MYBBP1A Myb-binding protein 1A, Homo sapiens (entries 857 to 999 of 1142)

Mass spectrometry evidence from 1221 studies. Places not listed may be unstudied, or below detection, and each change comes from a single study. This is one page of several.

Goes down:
- embryoid body differentiation vs undifferentiated stem cells — embryoid bodies differentiated from human H9 embryonic stem cells vs human H9 embryonic stem cells — 1.5× (n=3)
- embryoid body differentiation vs undifferentiated stem cells — embryoid bodies differentiated from human HS980 embryonic stem cells vs human HS980 embryonic stem cells — 1.6× (n=3)
- Barrett's esophagus vs normal esophagus — esophageal biopsies from humans — 2.7× (n=5)
- doxycycline-induced EWSR1-FLI1 knockdown vs untreated — human EW-7 Ewing sarcoma cells with doxycycline-inducible EWSR1-FLI1 shRNA — 1.6× (n=3)
- HSV-1 infection 36 h vs 0 h — human gingival fibroblasts cultured in vitro — 1.5× (n=3)
- HSV-1 infection 48 h vs 0 h — human gingival fibroblasts cultured in vitro — 1.5× (n=3)
- YRDC knockdown vs control knockdown, both in high threonine medium — human GSC456 glioblastoma stem cells — 1.4× (n=4)
- gefitinib-resistant HCC827/GR vs parental HCC827 — human HCC827 lung adenocarcinoma cells — 2.9× (n=3)
- dTAG ligand treatment vs untreated — human HCT116 cells with dTAG-tagged Symplekin — 1.5× (n=4)
- CSC-enriched spheroids in serum-free 3D culture vs adherent parental cells in serum-containing medium — human HCT116 colorectal cancer cells — 1.6× (n=3)
- Httex1 72Q vs Httex1 16Q — urea-soluble insoluble fraction of human HEK293 cells transfected with huntingtin exon 1 constructs — 1.6× (n=3)
- COX6B1 knockout vs wild type — human HEK293 cells — 1.5× (n=3)
- chronic heat stress 39 °C for 4 days vs 37 °C, wild type — human HEK293T cells — 1.9× (n=3)
- chronic heat stress 39 °C for 4 days vs 37 °C, Hsp90α knockout — human HEK293T cells — 2.5× (n=3)
- chronic heat stress 39 °C for 4 days vs 37 °C, Hsp90β knockout — human HEK293T cells — 2.3× (n=3)
- cysteine-free medium vs complete medium (24 h) — human HEK293T cells — 1.5× (n=4)
- day 12 of hepatogenic differentiation vs day 0 undifferentiated — human induced pluripotent stem cells undergoing hepatogenic differentiation — 4.6× (n=4)
- day 12 of HC3X differentiation vs day 0 undifferentiated — human induced pluripotent stem cells undergoing hepatogenic differentiation — 2.5× (n=4)
- sodium butyrate (0.5 mM, 5 days) vs undifferentiated — human HL-60 clone 15 cells — 1.7× (n=4)
- day 7 vs day 0 of differentiation — human imBMEP-A immortalized bone marrow erythroid progenitor cells — 9.7× (n=8)
- induced hepatocytes vs iPSCs, both control — induced hepatocytes differentiated from human iPSCs in culture vs human induced pluripotent stem cells — 3.2× (n=5)
- Ngn2-induced neurons (18 days) vs hiPSCs — human hiPSC-derived Ngn2-induced neurons vs human hiPSCs — 3× (n=2)
- differentiation time point 10 vs time point 1 — human iPSC-derived NGN2-induced glutamatergic neurons — 3.1× (n=2)
- day 1 vs day 0 of neuronal differentiation — H9 human embryonic stem cells differentiating into induced neurons by NGN2 induction — 1.8× (n=2)
- day 2 vs day 0 of neuronal differentiation — H9 human embryonic stem cells differentiating into induced neurons by NGN2 induction — 2.8× (n=2)
- day 4 vs day 0 of neuronal differentiation — H9 human embryonic stem cells differentiating into induced neurons by NGN2 induction — 3.2× (n=2)
- day 6 vs day 0 of neuronal differentiation — H9 human embryonic stem cells differentiating into induced neurons by NGN2 induction — 4× (n=2); this study has 3 more such comparisons
- 9 days of differentiation vs undifferentiated iPSCs — human iPSC-derived NGN2-induced glial-free excitatory neurons (igNeurons) differentiated from iPSCs — 4× (n=3)
- day 15 vs day 9 of differentiation — human iPSC-derived NGN2-induced glial-free excitatory neurons (igNeurons) differentiated from iPSCs — 1.5× (n=3)
- day 40 neurons vs undifferentiated iPSCs — human iPSC-derived NGN2-induced glial-free excitatory neurons (igNeurons) differentiated from iPSCs — 12× (n=3)
- day 7 of neuronal induction vs undifferentiated iPSCs — human iPSC-derived cells carrying doxycycline-inducible NGN2, cultured feeder-free — 3.9× (n=3)
- day 14 of neuronal induction vs undifferentiated iPSCs — human iPSC-derived cells carrying doxycycline-inducible NGN2, cultured feeder-free — 3.7× (n=3)
- day 60 vs day 5 of maturation, wild type — human iPSC-derived cardiomyocytes — 4.1× (n=3)
- iPSC-derived endothelial cells (day 21) vs undifferentiated iPSCs — human iPSC-derived endothelial cells vs human induced pluripotent stem cells — 3.1× (n=3)
- day 17 of differentiation vs day 0 — human induced pluripotent stem cells differentiated into keratinocytes in culture — 3.1× (n=5)
- day 3 of neuronal differentiation vs undifferentiated iPSCs — human KOLF2.1J iPSCs differentiated into neurons in culture — 1.7× (n=5)
- day 7 of neuronal differentiation vs undifferentiated iPSCs — human KOLF2.1J iPSCs differentiated into neurons in culture — 2.7× (n=5)
- day 10 of neuronal differentiation vs undifferentiated iPSCs — human KOLF2.1J iPSCs differentiated into neurons in culture — 4.1× (n=5)
- day 14 of neuronal differentiation vs undifferentiated iPSCs — human KOLF2.1J iPSCs differentiated into neurons in culture — 4.8× (n=5); this study has 2 more such comparisons
- day 3 vs day 0 of doxycycline-induced NGN3 differentiation — human NGN3-inducible iPSC-derived neurons (NGN3m line) differentiated in culture — 1.8× (n=3)
- day 11 of differentiation vs day 0 iPSCs — human Ff-I01 iPSCs differentiated into hepatocyte-like cells in 2D culture — 1.4× (n=3)
- day 13 of differentiation vs day 0 iPSCs — human Ff-I01 iPSCs differentiated into hepatocyte-like cells in 2D culture — 1.5× (n=3)
- day 17 of differentiation vs day 0 iPSCs — human Ff-I01 iPSCs differentiated into hepatocyte-like cells in 2D culture — 1.6× (n=2)
- day 21 of differentiation vs day 0 iPSCs — human Ff-I01 iPSCs differentiated into hepatocyte-like cells in 2D culture — 1.9× (n=3)
- apical-out suspension culture vs Matrigel culture, both in differentiation medium for 6 days — human jejunal enteroids derived from adult stem cells — 1.8× (n=4)
- heat shock (0 h recovery) vs mock shock — NP-40-soluble proteins of human K562 cells — 1.6× (n=3)
- heat shock (1 h recovery) vs mock shock — NP-40-soluble proteins of human K562 cells — 1.4× (n=3)
- heat shock (2 h recovery) vs mock shock — NP-40-soluble proteins of human K562 cells — 1.5× (n=3)
- heat shock (3 h recovery) vs mock shock — NP-40-soluble proteins of human K562 cells — 1.5× (n=3)
- MYLIP knockdown vs non-targeting control — lysosomes isolated by Lyso-IP from human K562 CRISPRi cells (total lysosomal extract) — 2× (n=3)
- ATP6V1E1 knockdown vs non-targeting control — lysosomes isolated by Lyso-IP from human K562 CRISPRi cells (total lysosomal extract) — 3.3× (n=3)
- 10 nM R1881 vs ethanol vehicle — human LNCaP cells grown in charcoal-stripped serum medium — 1.6× (n=3)
- day 15 of differentiation vs day 0, wild type — human LUHMES cells differentiated towards neurons in culture — 6.1× (n=3)
- CL1-5 cell line vs CL1-0 cell line — membrane proteins from human lung adenocarcinoma cell lines — 1.5× (n=3)
- TGF-β1 (10 days) vs untreated — human MCF10A cells — 1.4× (n=2)
- co-culture with neural progenitor cells vs spheroids alone — human MCF-7 breast cancer cells FACS-sorted from 3D spheroids — 1.5× (n=4)
- STARD7 shRNA knockdown vs control shRNA — human MCF7 breast cancer cells — 1.5× (n=3)
- long-term estrogen-deprived (LTED) vs parental, both serum-starved and unstimulated — human MCF7 breast cancer cells — 1.8× (n=3)
- long-term estrogen-deprived (LTED) cells in their own estrogen-free medium vs parental cells in normal medium — human MCF7 breast cancer cells — 2× (n=3)
- long-term estrogen deprivation vs parental regular medium — human MCF7 breast cancer cells — 2.1× (n=3)
- palbociclib (7 days) vs DMSO, in serum-containing medium — human MDA-MB-231 breast cancer cells — 1.7× (n=2)
- palbociclib (7 days) vs DMSO, serum-free medium for the last 24 h — human MDA-MB-231 breast cancer cells — 1.4× (n=3)
- actinomycin D (18 h) vs untreated — human MDA-MB-231 breast cancer cells — 2.1× (n=5)
- BMH-21 (18 h) vs untreated — human MDA-MB-231 breast cancer cells — 2.3× (n=5)
- MDA-MB-231 triple-negative breast cancer cells vs non-tumorigenic MCF-10A cells — human MDA-MB-231 breast cancer cells vs human MCF-10A breast epithelial cells — 1.7× (n=9)
- radioresistant vs parental (radiosensitive) — human MDA-MB-231 triple-negative breast cancer cells — 1.7× (n=3)
- IGF1 supplementation vs none, day 5 of differentiation — primary human myotubes differentiated in culture from skeletal muscle myoblasts in serum-free medium — 1.7× (n=4)
- IGF1 supplementation vs none, day 7 of differentiation — primary human myotubes differentiated in culture from skeletal muscle myoblasts in serum-free medium — 1.8× (n=4)
- IGF1 supplementation vs none, day 8 of differentiation — primary human myotubes differentiated in culture from skeletal muscle myoblasts in serum-free medium — 1.6× (n=4)
- IGF1 supplementation vs none, day 9 of differentiation — primary human myotubes differentiated in culture from skeletal muscle myoblasts in serum-free medium — 1.7× (n=4)
- IGF1 supplementation vs none, day 10 of differentiation — primary human myotubes differentiated in culture from skeletal muscle myoblasts in serum-free medium — 1.7× (n=4)
- neural progenitor cells vs pluripotent stem cells — neural progenitor cells differentiated from human induced pluripotent stem cells vs human induced pluripotent stem cells — 5.5× (n=6)
- day 21 neural stem cells vs day 0 iPSCs — 3D neural stem cell spheroids derived from human SBAD2 iPSCs by neural induction vs human SBAD2 induced pluripotent stem cells — 8.8× (n=5)
- MEK inhibitor (72 h) vs DMSO — human high-grade serous ovarian cancer cells — 1.7× (n=3)
- RMC-7977 (168 h) vs DMSO — human PANC-1 pancreatic cancer cells — 1.9× (n=3)
- 5 uM brequinar (24 h) vs DMSO — human PaTu-8902 pancreatic cancer cells — 1.7× (n=3)
- 500 nM brequinar (7 days) vs DMSO — human PaTu-8902 pancreatic cancer cells — 1.5× (n=3)
- 5 uM brequinar (7 days) vs DMSO — human PaTu-8902 pancreatic cancer cells — 4.3× (n=3)
- 5 uM brequinar (24 h) vs DMSO — human PaTu-8988T pancreatic cancer cells — 1.9× (n=3)
- PC3 prostate cancer cells vs benign RWPE-1 cells, both in MEM — human PC3 prostate cancer cells vs human RWPE-1 benign prostate epithelial cells — 1.6× (n=3)
- diclofenac (6 h) vs untreated — primary human hepatocytes in culture — 1.9× (n=3)
- interleukin-6 plus diclofenac vs interleukin-6 alone (6 h) — primary human hepatocytes in culture — 1.9× (n=3)
- doxycycline-induced EWSR1-FLI1 knockdown vs untreated — human RD-ES Ewing sarcoma cells with doxycycline-inducible EWSR1-FLI1 shRNA — 1.5× (n=3)
- day 3 vs day 0 of neuronal induction, 2D culture — human ReNcell neural stem cells differentiated into neurons — 1.9× (n=2)
- day 8 vs day 0 of neuronal induction, 2D culture — human ReNcell neural stem cells differentiated into neurons — 2.8× (n=2)
- day 18 vs day 0 of neuronal induction, 2D culture — human ReNcell neural stem cells differentiated into neurons — 2× (n=2)
- day 3 vs day 0 of neuronal induction, 3D culture — human ReNcell neural stem cells differentiated into neurons — 1.9× (n=2)
- day 8 vs day 0 of neuronal induction, 3D culture — human ReNcell neural stem cells differentiated into neurons — 1.5× (n=2)
- 6 h recovery vs no recovery after 1.75 mM formaldehyde, wild type — DNA-cross-linked proteins purified (PxP) from human RPE1 cells — 2.5× (n=3)
- CTCF degradation by IAA (48 h) vs untreated — human SEM B-cell acute lymphoblastic leukemia cells carrying an auxin-inducible degron on CTCF — 1.3× (n=3)
- retinoic acid (7 days) vs vehicle — human SH-SY5Y neuroblastoma cells — 2.4× (n=3)
- differentiated vs undifferentiated, wild type — human SH-SY5Y neuroblastoma cells — 1.8× (n=3)
- FT671 vs DMSO, undifferentiated — human SH-SY5Y neuroblastoma cells — 1.9× (n=3)
- retinoic acid in 3% FBS for 6 days vs undifferentiated — human SH-SY5Y neuroblastoma cells — 1.6× (n=3)
- retinoic acid then retinoic acid plus TPA in 3% FBS for 6 days vs undifferentiated — human SH-SY5Y neuroblastoma cells — 1.9× (n=3)
- oxaliplatin vs untreated, both with scramble siRNA — human SW620 colorectal cancer cells — quantified only in siScramble (n=3)
- oxaliplatin vs untreated, both with OGT knockdown — human SW620 colorectal cancer cells — 160× (n=3)
- 2% DMSO vs N2B27 medium without DMSO — human naive pluripotent stem cells differentiated in 2D culture toward trophectoderm — 1.5×
- DON vs untreated — human U1 promonocytic cells latently infected with HIV-1 — 1.4× (n=3)
- DON plus prostratin vs untreated — human U1 promonocytic cells latently infected with HIV-1 — 1.4× (n=3)
- 10 µM L41 (72 h) vs untreated — human U251 glioblastoma cells — 1.8× (n=3)
- DON vs untreated — human U937 promonocytic cells — 1.3× (n=3)
- DON plus prostratin vs untreated — human U937 promonocytic cells — 1.4× (n=3)

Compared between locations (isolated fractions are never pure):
- embryonal carcinoma cells vs foreskin fibroblasts — Homo sapiens — 4.1× higher (n=3)
- primary adipocytes vs stromal vascular fraction — Homo sapiens — 2.3× lower (n=7)
- immune-enriched vs tumor-enriched cellular neighborhood — archival FFPE triple-negative breast cancer tissue, laser-microdissected cellular neighborhoods — 1.6× lower (n=4)
- nucleus vs cytosol, resting cells — Homo sapiens CD4+ T cells — 7.3× higher (n=3)
- isolated cerebral vessels vs bulk cortical tissue — cortical brain tissue of healthy adult humans — 7.2× higher (n=4)
- nucleus vs cytoplasm in mock-infected cells — Homo sapiens cultured cells — 96× higher (n=4)
- embryonic stem cells vs foreskin fibroblasts — Homo sapiens — 1.8× higher (n=3)
- FOXJ1-positive vs FOXJ1-negative epithelium — laser-microdissected epithelial cells from human fallopian tube lesions and high-grade serous carcinoma — 2.1× lower (n=25)
- fibroblasts vs iPSCs — Homo sapiens — 1.4× lower (n=3)
- foreskin fibroblasts vs H9 embryonic stem cells — Homo sapiens — 1.3× lower (n=3)
- nuclear vs cytoplasmic fraction, mock-infected — Homo sapiens foreskin fibroblasts — 74× higher (n=3)
- plasma membrane vs crude membrane in hCMEC/D3 cells — Homo sapiens hCMEC/D3 cells — 1.6× lower (n=3)
- nuclear fraction vs cytoplasmic fraction — Homo sapiens HEK293F cells — 8.8× higher (n=4)
- microsomes vs cell lysate — human HEK293T cells expressing cleavable epitope-tagged REEP5 — 3.2× higher (n=3)
- microsomes vs cell lysate — human HEK293T cells expressing cleavable epitope-tagged SEC61b — 4.2× higher (n=3)
- hepatic stellate cells vs hepatocytes — Homo sapiens — 2× higher (n=3)
- HT-29 cells vs iPSCs — Homo sapiens — 1.5× lower (n=3)
- Huh-7 Lunet hepatoma cells vs HEK293 cells — Homo sapiens — 1.8× lower (n=4)
- HUVECs vs iPSCs — Homo sapiens — 4.3× lower (n=3)
- KURAMOCHI vs OVSAHO cells — Homo sapiens — 2.2× lower (n=6)
- liver sinusoidal endothelial cells vs hepatocytes — Homo sapiens — 2.2× higher (n=3)
- low-density vs normal-density neutrophils, both from G-CSF-treated donors — Homo sapiens — 11× higher (n=6)
- MCF-7 vs HEK293 cells — Homo sapiens — 3.2× lower (n=3)
- MoVes vs small EVs — extracellular vesicles from human MDA-MB-231 breast cancer cells — 3.3× lower (n=3)
- nucleus vs whole cell input — human neural stem cells — 2.1× higher (n=4)
- nucleus vs cytosol — human neural stem cells — 2.2× higher (n=4)
- hSYN1::dTomato+ neurons vs SOX2::EGFP+ progenitors at day 40 — Homo sapiens — 1.5× lower (n=3)
- hSYN1::dTomato+ neurons vs SOX2::EGFP+ progenitors at day 60 — Homo sapiens — 1.3× lower (n=3)
- small extracellular vesicles vs cell lysate — human SW480 colorectal cancer cells — quantified only in SW480 lysate (n=3)
- small membrane-bound remnants vs cell lysate — human SW620 colorectal cancer cells — quantified only in SW620 lysate (n=3)
- fibroblast-like synoviocytes vs mesenchymal stromal cells — Homo sapiens — 1.6× lower (n=5)

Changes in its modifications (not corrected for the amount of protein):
- K1036 acetylation (Q9BQG0): HDAC3 knockout with catalytically inactive HDAC3 vs wild type — human HAP1 cells — 1.5× higher (n=3)
- K1167 acetylation (Q9BQG0): MS-275 (3 µM, 24 h) vs untreated — human HAP1 cells — 1.4× higher (n=3)
- K1247 acetylation (Q9BQG0): MS-275 (3 µM, 24 h) vs untreated — human HAP1 cells — 1.8× higher (n=3)
- K1247 acetylation (Q9BQG0): HDAC3 knockout with catalytically inactive HDAC3 vs wild type — human HAP1 cells — 1.6× higher (n=3)
- K1247 acetylation (Q9BQG0): KANSL2 knockout vs wild type — human JJN3 multiple myeloma cells — 1.5× higher (n=4)
- K125 acetylation (Q9BQG0): MS-275 (3 µM, 24 h) vs untreated — human HAP1 cells — 2.3× higher (n=3)
- K125 acetylation (Q9BQG0): HDAC3 knockout with catalytically inactive HDAC3 vs wild type — human HAP1 cells — 1.6× higher (n=3)
- K1317 acetylation (Q9BQG0): HDAC3 knockout with catalytically inactive HDAC3 vs wild type — human HAP1 cells — 1.5× higher (n=3)
- K1317 acetylation (Q9BQG0): KANSL2 knockout vs wild type — human JJN3 multiple myeloma cells — 1.3× higher (n=4)